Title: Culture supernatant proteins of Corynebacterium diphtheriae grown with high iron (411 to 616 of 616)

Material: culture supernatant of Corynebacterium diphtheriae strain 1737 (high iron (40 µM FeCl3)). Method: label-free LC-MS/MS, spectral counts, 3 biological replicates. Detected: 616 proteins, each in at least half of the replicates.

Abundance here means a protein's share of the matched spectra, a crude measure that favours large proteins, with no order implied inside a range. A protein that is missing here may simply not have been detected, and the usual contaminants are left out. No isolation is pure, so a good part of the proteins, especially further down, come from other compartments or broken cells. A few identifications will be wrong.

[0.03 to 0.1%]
  aecD, Beta C-S lyase [Q6NFZ9]
  alaS, Alanine--tRNA ligase [P61699]
  aroA, 3-phosphoshikimate 1-carboxyvinyltransferase [Q6NIR1]
  asd, Aspartate-semialdehyde dehydrogenase [Q6NJW4]
  cas9, CRISPR-associated endonuclease Cas9 [Q6NKI3]
  clpC, ATP-dependent Clp protease ATP-binding subunit [Q6NFB1]
  cmk, Cytidylate kinase [Q6NHE2]
  cobM, Precorrin-4 C11-methyltransferase [Q6NHA5]
  cstA, Response regulator [Q6NJE6]
  dapF, Diaminopimelate epimerase [Q6NGR6]
  deaD, ATP-dependent RNA helicase DeaD [Q6NHW2]
  deoD, Uridine phosphorylase [Q6NJX2]
  DIP0059, FHA domain-containing protein [Q6NKG7]
  DIP0106, Biotin synthase auxiliary protein [Q6NKC6]
  DIP0113, Putative riboflavin biosynthesis protein [Q6NKC0]
  DIP0126, DUF885 domain-containing protein [Q6NKA8]
  DIP0153, Mak_N_cap domain-containing protein [Q6NK84]
  DIP0162, Putative oxidoreductase, FAD-binding [Q6NK75]
  DIP0165, Uncharacterized protein [Q6NK72]
  DIP0246, tRNA adenosine deaminase [Q6NJZ5]
  DIP0260, Nucleoid-associated protein DIP0260 [Q6NJY1]
  DIP0298, Peptidoglycan glycosyltransferase [Q6NJU5]
  DIP0309, Putative membrane protein [Q6NJT4]
  DIP0331, DUF4862 domain-containing protein [Q6NJR2]
  DIP0359, Putative secreted hydrolase [Q6NJN9]
  DIP0361, dTDP-4-dehydrorhamnose reductase [Q6NJN7]
  DIP0364, Putative prolyl oligopeptidase family protein [Q6NJN4]
  DIP0371, Putative succinate dehydrogenase [Q6NJM7]
  DIP0451, Uncharacterized protein [Q6NJF2]
  DIP0519, N-acylglucosamine-6-phosphate 2-epimerase [Q6NJ93]
  DIP0533, Putative glycosilase [Q6NJ79]
  DIP0569, tRNA threonylcarbamoyladenosine biosynthesis protein TsaE [Q6NJ44]
  DIP0600, Putative two component system response regulator [Q6NJ16]
  DIP0619, Diphtheria toxin repressor [Q6NIZ7]
  DIP0653, DUF3151 domain-containing protein [Q6NIW3]
  DIP0730, Endopeptidase La [Q6NIN8]
  DIP0823, Glutaredoxin domain-containing protein [Q6NIF4]
  DIP0833, Putative succinate-semialdehyde dehydrogenase [Q6NIE4]
  DIP0920, Ppx-GppA domain-containing protein [Q6NI58]
  DIP0983, Cytokinin riboside 5'-monophosphate phosphoribohydrolase [Q6NHZ7]
  DIP1058, Thiamine_BP domain-containing protein [Q6NHS3]
  DIP1062, Putative iron-siderophore uptake system exported solute-binding component [Q6NHR9]
  DIP1081, Putative acetyltransferase [Q6NHQ0]
  DIP1093, GST C-terminal domain-containing protein [Q6NHN9]
  DIP1158, Putative hydrolase [Q6NHH9]
  DIP1175, UPF0434 protein DIP1175 [Q6NHG3]
  DIP1184, Putative secreted protein [Q6NHF4]
  DIP1202, Hydrolase_4 domain-containing protein [Q6NHD6]
  DIP1214, 4HBT domain-containing protein [Q6NHC4]
  DIP1216, Methyltransf_25 domain-containing protein [Q6NHC2]
  DIP1260, Uncharacterized protein [Q6NH82]
  DIP1263, Putative lipoprotein [Q6NH80]
  DIP1290, FeS_assembly_P domain-containing protein [Q6NH56]
  DIP1352, Phosphotransferase [Q6NGZ5]
  DIP1354, Putative membrane protein [Q6NGZ3]
  DIP1459, YCII domain-containing protein [Q6NGP9]
  DIP1652, Putative secreted protein [Q6NG78]
  DIP1653, Putative exported protein [Q6NG77]
  DIP1665, Uncharacterized protein [Q6NG65]
  DIP1673, SPOR domain-containing protein [Q6NG58]
  DIP1679, zf-RING_7 domain-containing protein [Q6NG54]
  DIP1686, DUF3052 domain-containing protein [Q6NG47]
  DIP1749, Transcriptional regulator [Q6NFY6]
  DIP1802, Acyl-CoA thioesterase [Q6NFT4]
  DIP1815, Putative lipoprotein [Q6NFS1]
  DIP1856, DUF2017 domain-containing protein [Q6NFN1]
  DIP1966, Alpha,alpha-trehalose-phosphate synthase (ADP-forming) [Q6NFC8]
  DIP1979, Carbonic anhydrase [Q6NFB5]
  DIP2047, Putative exonuclease [Q6NF54]
  DIP2099, Putative sulfultransferase [Q6NF10]
  DIP2111, Putative hydrolase [Q6NEZ8]
  DIP2121, PAS domain S-box protein [Q6NEY8]
  DIP2128, Putative substrate-binding transport protein [Q6NEY1]
  DIP2135, Putative zinc-binding alcohol dehydrogenase [Q6NEX4]
  DIP2191, Cutinase family protein [Q6NES6]
  DIP2226, Probable surface-anchored fimbrial subunit [Q6NEP2]
  DIP2242, Septum_form domain-containing protein [Q6NEN0]
  DIP2296, Putative MarR-family transcriptional regulator [Q6NEH8]
  DIP2298, Putative oxidoreductase [Q6NEH6]
  DIP2329, Conserved integral membrane protein [Q6NEE6]
  DIP2344, Aldose epimerase [Q6NED1]
  DIP2345, Uncharacterized protein [Q6NED0]
  DIP2364, Uncharacterized protein [Q6NEB2]
  DIP2368, Putative tRNA nucleotidyltransferase [Q6NEA8]
  folK, 2-amino-4-hydroxy-6-hydroxymethyldihydropteridine diphosphokinase [Q6NF97]
  hemE, Uroporphyrinogen decarboxylase [Q6NJJ4]
  hemL, Glutamate-1-semialdehyde 2,1-aminomutase [Q6NJJ2]
  hisA, 1-(5-phosphoribosyl)-5-[(5-phosphoribosylamino)methylideneamino] imidazole-4-carboxamide isomerase [P60580]
  hisC, Histidinol-phosphate aminotransferase [P60999]
  hpt, Hypoxanthine phosphoribosyltransferase [Q6NF91]
  infB, Translation initiation factor IF-2 [Q6NGN2]
  leuA, 2-isopropylmalate synthase [Q6NJX5]
  ligA, DNA ligase [Q6NHQ4]
  mihF, Integration host factor [Q6NH18]
  msrA, Peptide methionine sulfoxide reductase MsrA [Q6NEL2]
  murB, UDP-N-acetylenolpyruvoylglucosamine reductase [P61434]
  murC, UDP-N-acetylmuramate--L-alanine ligase [P61677]
  nnrE, Bifunctional NAD(P)H-hydrate repair enzyme [Q6NEG9]
  pccB2, Propionyl-CoA carboxylase beta chain 2 [Q6NIV6]
  ppa, Inorganic pyrophosphatase [Q6NF88]
  proA, Gamma-glutamyl phosphate reductase [Q6NFW0]
  prsA, Ribose-phosphate pyrophosphokinase [Q6NI75]
  purA, Adenylosuccinate synthetase [Q6NF38]
  purF, Amidophosphoribosyltransferase [Q6NFH1]
  rimP, Ribosome maturation factor RimP [Q6NGM9]
  rph, Ribonuclease PH [Q6NFN6]
  rplK, Large ribosomal subunit protein uL11 [P60101]
  rplP, Large ribosomal subunit protein uL16 [Q6NJC8]
  rplW, Large ribosomal subunit protein uL23 [Q6NJD2]
  rpsO, Small ribosomal subunit protein uS15 [Q6NGP0]
  rsmH, Ribosomal RNA small subunit methyltransferase H [P60395]
  sigB, RNA polymerase sigma factor SigB [P33118]
  thrB, Homoserine kinase [Q6NHU3]
  thrS, Threonine--tRNA ligase [Q6NGW2]
  thyA, Thymidylate synthase [Q6NIF2]
  ung, Uracil-DNA glycosylase [Q6NHK3]
  ybeY, Endoribonuclease YbeY [Q6NG17]

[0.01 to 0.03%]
  atpG, ATP synthase gamma chain [Q6NHT0]
  cat, Catalase [Q6NJW2]
  clpP1, ATP-dependent Clp protease proteolytic subunit 1 [Q6NFU5]
  coaE, Dephospho-CoA kinase [Q6NHI5]
  cobH, Precorrin-8X methylmutase [Q6NHA8]
  cpfC, Coproporphyrin III ferrochelatase [Q6NH66]
  dcd, dCTP deaminase, dUMP-forming [Q6NEW7]
  def, Peptide deformylase [Q6NF56]
  DIP0021, Putative solute-binding lipoprotein [Q6NKJ7]
  DIP0098, Putative membrane protein [Q6NKD4]
  DIP0111, Putative lipoprotein [Q6NKC2]
  DIP0123, ROK family protein [Q6NKB1]
  DIP0135, Putative oxidoreductase [Q6NK99]
  DIP0177, Putative quinone oxidoreductase [Q6NK60]
  DIP0532, Putative amylase [Q6NJ80]
  DIP0639, Primosomal protein [Q6NIX7]
  DIP0661, Putative biotin synthesis-related regulatory protein [Q6NIV5]
  DIP0673, Putative uptake hydrogenase large subunit [Q6NIU3]
  DIP0701, HAD family hydrolase [Q6NIR6]
  DIP0721, TIGR02569 family protein [Q6NIP7]
  DIP0723, DNA helicase [Q6NIP5]
  DIP0745, Inositol monophosphatase family protein [Q6NIM3]
  DIP0857, Putative molybdopterin biosynthesis protein [Q6NIC0]
  DIP0862, UTP--glucose-1-phosphate uridylyltransferase [Q6NIB5]
  DIP0877, Putative ABC transport system ATP-binding protein [Q6NIA0]
  DIP0912, YbjN domain-containing protein [Q6NI66]
  DIP0913, YbjN domain-containing protein [Q6NI65]
  DIP0933, Uncharacterized protein [Q6NI46]
  DIP0967, Putative secreted protein [Q6NI12]
  DIP0990, Alpha-acetolactate decarboxylase [Q6NHZ0]
  DIP0997, Iron-sulfur cluster carrier protein [Q6NHY3]
  DIP1027, YceI domain-containing protein [Q6NHV3]
  DIP1031, Putative iron-sulfur protein [Q6NHU9]
  DIP1072, Cysteine desulfurase [Q6NHQ9]
  DIP1076, Putative DNA polymerase [Q6NHQ5]
  DIP1095, Conserved hypothetical integral membrane protein [Q6NHN7]
  DIP1102, DUF262 domain-containing protein [Q6NHN0]
  DIP1119, Conserved hypothetical exported protein [Q6NHL7]
  DIP1178, HAD family hydrolase [Q6NHG0]
  DIP1195, Pseudouridine synthase [Q6NHE3]
  DIP1238, Putative dipeptidase [Q6NHA2]
  DIP1250, M18 family aminopeptidase [Q6NH90]
  DIP1265, YbhB/YbcL family Raf kinase inhibitor-like protein [Q6NH78]
  DIP1291, Putative nitrogen fixation protein NifU-related protein [Q6NH55]
  DIP1305, Oxppcycle protein OpcA [Q6NH40]
  DIP1363, Putative isomerase [Q6NGY5]
  DIP1417, PAC2 family protein [Q6NGT6]
  DIP1427, Putative sugar related operon transcriptional regulator (PTS system) [Q6NGS7]
  DIP1481, Putative secreted protein [Q6NGM8]
  DIP1539, Uncharacterized protein [Q6NGH8]
  DIP1705, Putative secreted protein [Q6NG28]
  DIP1840, Isochorismatase domain-containing protein [Q6NFP7]
  DIP1855, Peptidase [Q6NFN2]
  DIP1858, Nicotinate phosphoribosyltransferase [Q6NFM9]
  DIP1863, Phosphoserine phosphatase [Q6NFM4]
  DIP1874, Pyridoxamine 5'-phosphate oxidase family protein [Q6NFL3]
  DIP1929, Aminotransferase [Q6NFG2]
  DIP1961, Uncharacterized protein [Q6NFD3]
  DIP1965, Histone [Q6NFC9]
  DIP2013, Putative surface-anchored fimbrial subunit [Q6NF81]
  DIP2016, PPK2 domain-containing protein [Q6NF78]
  DIP2060, Putative membrane protein [Q6NF41]
  DIP2162, Putative ABC transport system, solute-binding protein [Q6NEV3]
  DIP2238, Putative acyltransferase [Q6NEN4]
  DIP2245, Putative phosphoglycerate mutase [Q6NEM7]
  DIP2253, DUF5926 domain-containing protein [Q6NEL9]
  DIP2266, Lsr2 family protein [Q6NEK7]
  DIP2294, Peptidoglycan glycosyltransferase [Q6NEI0]
  DIP2334, Putative dihydroxyacetone kinase sununit [Q6NEE1]
  DIP2340, Putative nucleoside hydrolase [Q6NED5]
  etfA, Electron transfer flavoprotein alpha-subunit [Q6NHR0]
  ftsH, ATP-dependent zinc metalloprotease FtsH [Q6NF92]
  ispH, 4-hydroxy-3-methylbut-2-enyl diphosphate reductase [Q6NI36]
  lysA, Diaminopimelate decarboxylase [Q6NHU5]
  mltG, Endolytic murein transglycosylase [Q6NGZ9]
  murG, UDP-N-acetylglucosamine--N-acetylmuramyl-(pentapeptide) pyrophosphoryl-undecaprenol N-acetylglucosamine transferase [Q6NGC8]
  nadE, NH(3)-dependent NAD(+) synthetase [Q6NFL4]
  nagB, Glucosamine-6-phosphate deaminase [Q6NJ91]
  nusB, Transcription antitermination protein NusB [Q6NH08]
  pccB, Propionyl-CoA carboxylase complex B subunit [Q6NES9]
  purK, N5-carboxyaminoimidazole ribonucleotide synthase [Q6NIV3]
  regX3, Putative two component system response regulator [Q6NJL0]
  ribE, Riboflavin synthase alpha chain [Q6NH27]
  rimM, Ribosome maturation factor RimM [Q6NGI4]
  rpsL, Small ribosomal subunit protein uS12 [Q6NJD8]
  thiG, Thiazole synthase [Q6NKI6]
  tmk, Thymidylate kinase [Q6NIS4]
  topA, DNA topoisomerase 1 [Q6NJR6]
  zwf, Glucose-6-phosphate 1-dehydrogenase [Q6NH41]